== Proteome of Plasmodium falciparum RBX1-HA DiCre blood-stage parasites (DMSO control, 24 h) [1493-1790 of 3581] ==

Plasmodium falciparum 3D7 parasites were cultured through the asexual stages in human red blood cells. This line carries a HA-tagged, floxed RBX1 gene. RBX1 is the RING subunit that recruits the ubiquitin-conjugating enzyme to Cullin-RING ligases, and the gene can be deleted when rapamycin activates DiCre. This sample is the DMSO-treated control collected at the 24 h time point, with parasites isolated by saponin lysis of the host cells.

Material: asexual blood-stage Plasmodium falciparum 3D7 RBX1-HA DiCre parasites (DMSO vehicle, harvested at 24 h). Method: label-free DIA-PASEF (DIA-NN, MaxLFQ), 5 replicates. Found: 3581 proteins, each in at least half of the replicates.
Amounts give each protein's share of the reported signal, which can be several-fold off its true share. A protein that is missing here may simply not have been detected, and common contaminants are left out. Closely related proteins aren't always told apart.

Gene	Accession	Protein	Share (ppm)
PF3D7_1138100	Q8IHY3	Ubiquitin-related modifier 1 homolog	72
PF3D7_1005500	A0A143ZY29	Regulator of nonsense transcripts 1, putative	72
PF3D7_0403600	C0H488	Uncharacterized protein	72
PKG	Q8I719	cGMP-dependent protein kinase	72
PF3D7_1109400	Q8IIR2	Essential nuclear protein 1, putative	72
PF3D7_1316600	Q8IEE9	choline-phosphate cytidylyltransferase	72
PF3D7_0505000	C0H4C6	MMS19-like protein, putative	72
PF3D7_0111400	B9ZSI9	Uncharacterized protein	71
PF3D7_1355700	Q8IDE5	protein-serine/threonine phosphatase	71
PF3D7_0924400	Q8I2R3	Uncharacterized protein	71
PF3D7_1437400	Q8IL92	Pantothenate kinase 2, putative	71
PF3D7_0815500	Q8IAZ2	Uncharacterized protein	71
PF3D7_1106200	Q8IIU1	Uncharacterized protein	71
PF3D7_1237600	A0A144A0C0	Periodic tryptophan protein 1, putative	71
PF3D7_0730200	Q8IBF8	AP complex subunit beta	71
PF3D7_0824200	C0H4X4	Uncharacterized protein	71
PF3D7_1468800	Q8IKE9	Splicing factor U2AF large subunit, putative	71
PF3D7_0212100	O96201	Transcription factor with AP2 domain(S)	71
PF3D7_0719000	Q8IBR1	Uncharacterized protein	70
PF3D7_0717400	Q8IBS6	Queuine tRNA-ribosyltransferase, putative	70
PF3D7_0904500	Q8I3A4	Prefoldin subunit 4	70
PF3D7_0820500	Q8IB40	Protein transport protein YIF1, putative	70
PF3D7_0813000	A0A5K1K7Z9	Uncharacterized protein	70
PF3D7_1002700	Q8IK09	Uncharacterized protein	70
C6KTD4	C6KTD4		70
PF3D7_0811500	A0A5K1K956	Histone-arginine methyltransferase CARM1, putative	70
PF3D7_1200700	Q8I638	Acyl-CoA synthetase	70
PF3D7_1139300	Q8IHX2	AP2 domain transcription factor, putative	70
PF3D7_1434500	Q8ILB9	Midasin	70
PF3D7_0626100	C6KT97	Oxidoreductase, short-chain dehydrogenase family, putative	70
PF3D7_1246400	Q8I4W8	Calmodulin	70
PF3D7_1323900	A0A5K1K8R6	Protein BCP1, putative	69
PF3D7_1124000	Q8IIC3	Endoplasmic reticulum oxidoreductin, putative	69
PF3D7_0106400	Q8I278	Pre-rRNA-processing protein TSR2, putative	69
PF3D7_1344700	A0A5K1K8X4	Uncharacterized protein	69
PF3D7_1417700	Q8ILR8	DEK-C domain-containing protein	69
PF3D7_0715000	Q8IBV0	4-nitrophenylphosphatase	69
PF3D7_1427400.2	A0A144A1R2	Uncharacterized protein	69
PF3D7_1415800	Q8ILT8	rRNA adenine N(6)-methyltransferase	69
PF3D7_1249300	Q8I4U1	Protein phosphatase PPM4, putative	69
PF3D7_0724100	Q8IBL1	Uncharacterized protein	69
PF3D7_1419000	Q8ILR0	FHA domain-containing protein	69
PF3D7_1464500	Q8IKJ2	Uncharacterized protein	69
PF3D7_0215400	O96233	Uncharacterized protein	69
PF3D7_0630300	C6KTD8	DNA-directed DNA polymerase	69
PF3D7_1361000	Q8ID96	Protein arginine N-methyltransferase	69
PF3D7_1138800	Q8IHX6	WD repeat-containing protein, putative	69
PF3D7_1313700	Q8IEH6	Maf-like protein, putative	69
PF3D7_1305000	Q8IER6	MCL1 domain-containing protein, putative	69
PF3D7_1366400	A0A5K1K9G4	Rhoptry protein RHOP148	68
PF3D7_1217200	A0A144A1F1	Multiple RNA-binding domain-containing protein 1, putative	68
PF3D7_1365700	Q8ID52	SNARE associated Golgi protein, putative	68
PF3D7_1118600	Q8III2	Histone acetyltransferase	68
PF3D7_0715600	Q8IBU4	GTP-binding translation elongation factor tu family protein, putative	68
PF3D7_0906100	Q8I388	Vacuolar protein sorting-associated protein 46, putative	68
PF3D7_1133400	Q7KQK5	Apical membrane antigen 1	68
PF3D7_1116300	Q8IIK3	Peptidyl-prolyl cis-trans isomerase	67
PF3D7_0306100	O97243	Uncharacterized protein	67
PF3D7_1141700	Q8IHU8	OTU domain-containing protein, putative	67
PF3D7_1425700	Q8ILK6	Uncharacterized protein	67
PF3D7_1332000	Q8IE08	Syntaxin, Qa-SNARE family	67
PF3D7_1333600	Q8IDZ2	U3 small nucleolar RNA-associated protein 4, putative	67
PF3D7_0929000	Q8I2M0	Transcription initiation factor TFIID subunit 7, putative	67
PF3D7_1367500	Q8ID33	NADH-cytochrome b5 reductase, putative	67
PF3D7_0810300	C0H4T6	Protein phosphatase PPM5, putative	67
PF3D7_0709100	Q8IBZ8	Cg1 protein	67
PF3D7_0414300	C0H4A3	Rab5-interacting protein, putative	67
PF3D7_1133100	Q8II33	Uncharacterized protein	66
PF3D7_0210200	O96185	Uncharacterized protein PF3D7_0210200	66
PF3D7_1363200	Q8ID74	Bifunctional polynucleotide phosphatase/kinase	66
PF3D7_0802400	Q8IAM4	Uncharacterized protein	66
PF3D7_1230500	Q8I5B5	WD repeat-containing protein, putative	66
PF3D7_1367400	Q8ID34	Uncharacterized protein	66
PF3D7_1210100	Q8I5U8	Syntaxin, Qa-SNARE family	66
PF3D7_0603100	C6KSN1	RNA-binding protein, putative	66
PF3D7_1411500	Q8ILY0	MI domain-containing protein	66
METAP1b	Q8IJP2	Methionine aminopeptidase 1b	66
PF3D7_1359300	Q8IDB6	Exosome complex exonuclease RRP44	66
PF3D7_0409800	Q9U0I8	Zinc finger protein, putative	66
PF3D7_0714200	Q8IBV5	Uncharacterized protein	66
UTP11	Q8I4V5	Probable U3 small nucleolar RNA-associated protein 11	65
PF3D7_1451500	Q8IKW1	Pre-mRNA-splicing factor CWF18, putative	65
PF3D7_1360100	Q8IDA4	RNA-binding protein, putative	65
PF3D7_0607400	C6KSS2	G-protein associated signal transduction protein, putative	65
PF3D7_1226400	Q8I5F3	Mic1 domain-containing protein	65
PF3D7_0704300	A0A143ZVW7	Uncharacterized protein	65
PF3D7_0316900	O77387	E3 ubiquitin-protein ligase, putative	65
PF3D7_0611800	C6KSW2	Uncharacterized protein	65
TRAPPC5	Q7KQM2	Trafficking protein particle complex subunit 5	64
PF3D7_1207000	Q8I5X5	Uncharacterized protein	64
PF3D7_0923200	C0H553	NADPH--hemoprotein reductase	64
PF3D7_1210300	Q8I5U6	Proteasome assembly chaperone 4	64
PF3D7_1221000	Q8I5K3	Histone-lysine N-methyltransferase, H3 lysine-4 specific	64
PF3D7_0520800	A0A5K1K8L5	Uncharacterized protein	64
PF3D7_1448300	Q8IKZ0	Uncharacterized protein	64
PF3D7_1448400	Q8IKY9	Ubiquitin-protein ligase, putative	64
PF3D7_1316900	C0H5C0	Enhancer of polycomb-like protein	64
PF3D7_1139100	Q8IHX4	RNA-binding protein, putative	64
PF3D7_1123300	Q8IID0	RING zinc finger protein, putative	64
PF3D7_1469300	Q8IKE4	Pre-rRNA-processing protein PNO1, putative	64
PF3D7_0514900	Q8I3V9	Uncharacterized protein	64
PF3D7_1304300	Q8IES2	Uncharacterized protein	64
PF3D7_1209000	Q8I5V8	Mago-binding protein, putative	63
PF3D7_0917000	Q8I2Y3	Merozoite organizing protein	63
PF3D7_0530100	Q8I3G6	SNARE protein, putative	63
PF3D7_1223200	Q8I5I4	Nucleus export protein BRR6, putative	63
PF3D7_1224900	Q8I5G8	Splicing factor 3B subunit 6, putative	63
PF3D7_0909900	Q8I353	Helicase SKI2W, putative	63
PF3D7_0110800	Q8I237	General transcription factor TFIIB	63
PF3D7_0302100	O77306	non-specific serine/threonine protein kinase	63
PF3D7_1118400	Q8III4	Haloacid dehalogenase-like hydrolase, putative	63
PF3D7_1235900	A0A144A2S8	Pre-mRNA-splicing factor SYF1, putative	63
PFF0285c	C6KSQ6	Probable DNA repair protein RAD50	63
CDPK4	Q8IBS5	Calcium-dependent protein kinase 4	63
PF3D7_0933000	Q8I0W1	CSTF domain-containing protein, putative	63
PF3D7_1006900	Q8IJX2	PPPDE peptidase, putative	63
PF3D7_1203500	Q8I610	Threonylcarbamoyl-AMP synthase	62
PF3D7_1245900	Q8I4X3	Ankyrin-repeat protein, putative	62
PF3D7_1007000	Q8IJX1	BOS complex subunit TMEM147	62
PF3D7_0504900	C0H4C5	PPPDE domain-containing protein	62
PF3D7_0904600	Q8I3A3	Ubiquitin specific protease, putative	62
PF3D7_0903500	Q8I3B3	Nucleoporin NUP138, putative	62
PF3D7_1237000	Q8I553	SUMO-activating enzyme subunit	62
PF3D7_0409300	Q9U0J3	Methyltransferase, putative	62
PF3D7_0703300	Q8IC37	Uncharacterized protein	62
PF3D7_1113800	Q8IIM4	Uncharacterized protein	62
PF3D7_1358200	C0H5I8	Uncharacterized protein	62
PF3D7_0513200	Q8I3X5	RSE1/DDB1/CPSF1 C-terminal domain-containing protein	62
LSM8	C0H4Y9	U6 snRNA-associated Sm-like protein LSm8	62
PF3D7_0729100	C0H4Q1	Allantoicase domain-containing protein	62
PF3D7_1202600	A0A144A0J9	Ribosome quality control complex subunit 2	62
PF3D7_0319900	O97279	Uncharacterized protein	62
PF3D7_1255100	Q8I4N6	Rifin	62
PF3D7_1469100	Q8IKE6	SNARE protein	62
PF3D7_0419500	Q8I1P2	Uncharacterized protein	62
PF3D7_1145800	Q8IHR0	DNA-directed RNA polymerase III subunit RPC3	62
PF3D7_1337200	Q8IDW0	1-deoxy-D-xylulose-5-phosphate synthase	62
PF3D7_0215600	O96235	Uncharacterized protein	61
PF3D7_1421100	Q8ILN9	Uncharacterized protein	61
PF3D7_1309700	Q8IEL8	Vacuolar protein sorting-associated protein 18, putative	61
PF3D7_1033300	Q8IJ75	Uncharacterized protein	61
PF3D7_1034700	Q8IJ63	ADP-ribosylation factor-like protein 1	61
PF3D7_1326700	C0H5E0	Uncharacterized protein	61
PF3D7_1469200	Q8IKE5	Shewanella-like protein phosphatase 1, putative	61
PF3D7_1238600	Q8I537	Sphingomyelin phosphodiesterase	61
PF3D7_0810200	Q8IAT7	ABC1 family, putative	61
PF3D7_0618500	C6KT25	L-lactate dehydrogenase	61
PF3D7_1253400	Q8I0X2	Acyl-CoA synthetase	61
PF3D7_0407800	Q9U0K8	Protein CINCH	61
PF3D7_0509100	Q8I413	Structural maintenance of chromosomes protein 4	61
PF3D7_1016200	Q8IJN4	Rab3 GTPase-activating protein non-catalytic subunit, putative	61
PF3D7_0614400	C6KSY5	Pre-mRNA-splicing factor CWF7, putative	60
PF3D7_API03600	A0A140KXW9	Chaperone protein ClpM	60
PF3D7_0506800	Q8I434	Transcription factor 25, putative	60
PF3D7_1236000	Q8I563	Vesicle transport v-SNARE protein VTI1, putative	60
PF3D7_1456300	Q8IKR6	Uncharacterized protein	60
PF3D7_0303200	O77317	phosphatidate phosphatase	60
PF3D7_1122300	Q8IIE3	Uncharacterized protein	60
PF3D7_1351000	Q8IDI9	Phosphatidylinositol transfer protein, putative	60
PF3D7_0109200	Q8I0V9	Cleavage and polyadenylation specificity factor subunit 5	60
PF3D7_0930600.1	Q8I2K8	Peptidyl-prolyl cis-trans isomerase	60
PF3D7_1315700	Q8IEF7	tRNA (adenine(58)-N(1))-methyltransferase	60
PF3D7_0302000	O97334	Pre-mRNA-splicing factor PRP46, putative	60
PF3D7_0804900	Q8IAP4	GTPase-activating protein, putative	60
PF3D7_1452400	Q8IKV2	Homeobox-containing protein	60
PF3D7_0923400	Q8I2S2	Uncharacterized protein	60
PF3D7_0322100	C0H484	mRNA 5'-phosphatase	60
PF3D7_1407300	Q8IM21	Pre-mRNA-splicing factor 38B, putative	60
PF3D7_1430100	Q8ILG3	Serine/threonine-protein phosphatase 2A activator	60
PF3D7_1314100	Q8IEH3	Uncharacterized protein	59
PF3D7_0927300	Q8I2N6	Fumarate hydratase	59
PF3D7_0619000.1	C6KT30	FPL domain-containing protein	59
PF3D7_1234100	Q8I581	Bromodomain protein, putative	59
PF3D7_1125200	A0A143ZYV5	Ubiquitin-like domain-containing protein	59
PF3D7_1428800.2	A0A144A3A5	Transcription initiation TFIID-like, putative	59
PF3D7_1031300	Q8IJ92	DNA endonuclease activator Ctp1 C-terminal domain-containing protein	59
PF3D7_1213600	Q8I5R9	Dynein light chain	59
PF3D7_0220800	O96279	Cytoadherence linked asexual protein 2	59
PF3D7_0619900	C6KT39	Splicing factor 3A subunit 2, putative	59
PF3D7_1307100	Q8IEP4	U3 small nucleolar RNA-associated protein 6, putative	59
PF3D7_0308000	O77321	DNA polymerase delta small subunit, putative	59
PF3D7_1012700	Q8IJR8	protein-serine/threonine phosphatase	59
PF3D7_0924300	C0H556	Thiamine pyrophosphokinase	59
PF3D7_1329300	Q8IE52	Chromatin assembly factor 1 subunit B, putative	58
PF3D7_0803500	Q8IAN5	AAA family ATPase, putative	58
PF3D7_0501100.2	A0A143ZY16	Heat shock protein 40, type II	58
PF3D7_0725200	Q8IBJ9	Mago nashi protein homologue, putative	58
PF3D7_1409900	Q8ILZ6	Phosphatidate cytidylyltransferase	58
PF3D7_0821300	Q8IB47	ATP-dependent RNA helicase DHX36, putative	58
PF3D7_1002000	Q8IK16	Uncharacterized protein	58
PF3D7_1237500	Q8I548	Uncharacterized protein	58
PF3D7_0719900	Q8IBQ3	Trs120/TRAPPC9 first Ig-like domain-containing protein	58
PF3D7_0822100	Q8IB55	Mediator of RNA polymerase II transcription subunit 7	58
PF3D7_0412200	Q9U0G8	Uncharacterized protein	58
PF3D7_1408700	Q8IM09	ubiquitinyl hydrolase 1	58
PF3D7_0311800	O77349	ATP synthase F0 subunit d-like protein, putative	57
PF3D7_1009000	Q8IJV5	diphthine methyl ester synthase	57
PF3D7_0215000	O96230	Acyl-CoA synthetase	57
PF3D7_1236400	Q8I559	Uncharacterized protein	57
PF3D7_1036700	A0A143ZZR4	Phosducin-like protein 2, putative	57
PF3D7_1022500	Q8I6U7	Citrate synthase	57
PF3D7_1458300	Q8IKP8	Uncharacterized protein	57
PF3D7_0920700	Q8I2U6	CRAL/TRIO domain-containing protein, putative	57
PF3D7_0311100	O77355	Pre-mRNA splicing factor, putative	57
PF3D7_0311300	O77353	Phosphatidylinositol 3- and 4-kinase, putative	56
PF3D7_1238300	Q8I540	Pre-mRNA-splicing factor CWC22, putative	56
PF3D7_1205900	Q8I5Y6	DUF726-domain-containing protein	56
PF3D7_0928900	Q8I2M1	Guanylate kinase	56
PF3D7_1132900	Q8II35	Glycine cleavage system H protein	56
PF3D7_1360400	A0A5K1K912	Uncharacterized protein	56
PF3D7_1014100	Q8IJQ4	Merozoite surface protein MSA180	56
PF3D7_1220100	Q8I5L1	Pre-mRNA-processing factor 17	56
PF3D7_0518000	C0H4E6	NOSIP domain-containing protein, putative	56
PF3D7_0623900	C6KT75	Ribonuclease	56
PF3D7_1472000	Q8IKB8	Pre-mRNA-splicing factor ISY1, putative	56
PF3D7_0907300	Q8I378	Prefoldin-like protein, putative	56
PF3D7_1201900	Q8I626	Uncharacterized protein	55
PF3D7_0323500	O97304	Survival motor neuron-like protein	55
PF3D7_0705500	Q8IC15	phosphoinositide 5-phosphatase	55
PF3D7_0711300	Q8IBX7	Uncharacterized protein	55
PF3D7_0210700	O96189	Syntaxin, Qa-SNARE family	55
PF3D7_1131800	Q8II47	Oxysterol-binding protein, putative	55
PF3D7_1404000	Q8IM54	DNA-directed RNA polymerase II subunit RPB4, putative	55
PF3D7_1308400	C0H5A6	Uncharacterized protein	55
PF3D7_0405000	Q8I1X9	ATP-dependent RNA helicase	55
PF3D7_1233000	Q8I592	Elongation factor G, mitochondrial	55
PF3D7_0709300	Q8IBZ6	Mediator of RNA polymerase II transcription subunit 14	55
PF3D7_1315300	Q8IEG2	Uncharacterized protein	55
PF3D7_1028600	Q8IJB8	Uncharacterized protein	55
PF3D7_1147700	Q8IHP4	ATP synthase subunit delta, mitochondrial, putative	55
PF3D7_1331200	A0A5K1K984	Uncharacterized protein	55
PF3D7_0107800	A0A143ZUM0	Double-strand break repair protein MRE11	55
PF3D7_0515800	Q8I3V0	BolA-like protein, putative	55
PF3D7_1435000	Q8ILB4	Cytochrome c oxidase assembly protein COX15, putative	55
PF3D7_1417900	C6S3H7	ATP synthase-associated protein, putative	54
PF3D7_1439100	Q8IL78	DEAD/DEAH box helicase, putative	54
PF3D7_1369000	C0H5L4	Glycosylphosphatidylinositol anchor attachment 1 protein, putative	54
PF3D7_1234300	Q8I579	DNA polymerase II subunit 2	54
PF3D7_1355800	C0H5I5	Splicing factor subunit	54
PF3D7_0629800	C6KTD3	Cullin-like protein, putative	54
PF3D7_0623600	C6KT72	Branchpoint-bridging protein	54
PF3D7_1102400	Q8IIX6	Phosphopantothenate--cysteine ligase, putative	54
PF3D7_0916600	Q8I2Y6	Protein-lysine N-methyltransferase PF3D7_0916600	54
PF3D7_1010200	Q8IJU3	DNA2/NAM7 helicase, putative	54
PF3D7_0204100	Q9TY98	Sel1 repeat-containing protein, putative	54
PF3D7_0613500	C6KSX7	AP-3 complex subunit beta, putative	54
PF3D7_0323800	O97306	Uncharacterized protein	54
PF3D7_1409000	Q8IM06	WD repeat-containing protein, putative	54
PF3D7_1234600	Q8I576	Protein TOC75, putative	54
PF3D7_0310700	O77358	Trafficking protein particle complex subunit	54
PF3D7_1208100	Q8I5W6	U3 small nucleolar RNA-associated protein 20 domain-containing protein	54
PF3D7_1104700.2	A0A143ZZY9	DNA-directed RNA polymerase III subunit RPC8, putative	54
PF3D7_1473100	Q8IKA7	GTPase-activating protein, putative	54
PF3D7_1350500	A0A5K1K8S2	OTU domain-containing protein	53
PF3D7_0815800	Q8IAZ5	Vacuolar protein sorting-associated protein 9, putative	53
PF3D7_0618600	C6KT26	Rhomboid-like protease	53
PF3D7_0521000	Q8I3Q2	Uncharacterized protein	53
PF3D7_0511200	Q8I0W9	Stearoyl-CoA desaturase	53
PF3D7_0306500	O97246	Cytochrome c oxidase subunit ApiCOX35, putative	53
PF3D7_0720900	A0A143ZWF7	Tetratricopeptide repeat protein, putative	53
PF3D7_0804500	A0A143ZZV5	RAVE complex protein Rav1 C-terminal domain-containing protein	53
PF3D7_1030600	Q8IJ99	N(6)-L-threonylcarbamoyladenine synthase	53
PF3D7_1303400	Q8IET1	LisH domain-containing protein, putative	53
PF3D7_0830700	Q8IBD3	Exported protein (Hyp9)	53
PF3D7_0504400	Q8I457	RNA helicase	53
PF3D7_1316800	A0A5K1K9E7	Protein transport protein SEC20, putative	53
PF3D7_1302700	Q8IET8	ATP-dependent RNA helicase DHR1, putative	53
PF3D7_0821500	Q8IB49	Ribosomal RNA small subunit methyltransferase NEP1, putative	53
PF3D7_1205800	Q8I5Y7	High mobility group protein B3, putative	53
PF3D7_0309300	O77329	carnosine N-methyltransferase	53
PF3D7_1001700	Q8IK19	Plasmodium RESA N-terminal domain-containing protein	53
PF3D7_0727900	Q8IBH8	3'-5' exonuclease domain-containing protein	53
PF3D7_0307700	O97255	Uncharacterized protein	53
PF3D7_1021300	Q8IJJ0	Apicoplast integral membrane protein, putative	53
PF3D7_0217700	Q8I657	E2F-associated phosphoprotein, putative	52
PF3D7_0908000	C0H524	Plasma membrane protein 1, putative	52
PF3D7_0108800	Q8I254	Mitochondrial carrier protein, putative	52
PF3D7_0928600	Q8I2M3	Uncharacterized protein	52
PF3D7_0819000	Q8IB25	Cleavage and polyadenylation specificity factor subunit 2	52
PF3D7_1239000	Q8I533	HD superfamily phosphohydrolase protein, putative	52
PF3D7_1460500	Q8IKM7	Uncharacterized protein	52
PF3D7_0705300	Q8IC17	Origin recognition complex subunit 2	52
PF3D7_1454000	Q8IKT8	RNA-binding protein, putative	52
PF3D7_1141300	Q8IHV2	PH domain-containing protein	52
PF3D7_0630600	C6KTE1	Deubiquitinating enzyme MINDY-3/4 conserved domain-containing protein	52
PF3D7_0529800	Q8I3H0	Uncharacterized protein	52
PF13_0277	Q8IDG7	Uncharacterized protein PF13_0277	52
PF3D7_0730300	Q8IBF6	AP2 domain transcription factor AP2-L, putative	52
PF3D7_1445600	Q8IL17	RNA-binding protein, putative	52
PF3D7_0627300	C6KTA9	RING-type E3 ubiquitin transferase	52
PF3D7_0602400	C6KSM4	Elongation factor G	52
PFA_0530c	Q8I236	Adenylate kinase isoenzyme 6 homolog	52
PF3D7_0724700	C0H4P2	Uncharacterized protein	52
PF3D7_0803000	Q8IAN0	Peptidyl-prolyl cis-trans isomerase	52
PF3D7_0720200	Q8IBQ0	P53 and DNA damage-regulated protein 1	51
PF3D7_0525000	Q8I3L5	Zinc finger protein, putative	51
PF3D7_1406600	Q8IM28	ATP-dependent Clp protease regulatory subunit ClpC	51
PF3D7_0723600	Q8IBL7	Proteasome assembly chaperone 4, putative	51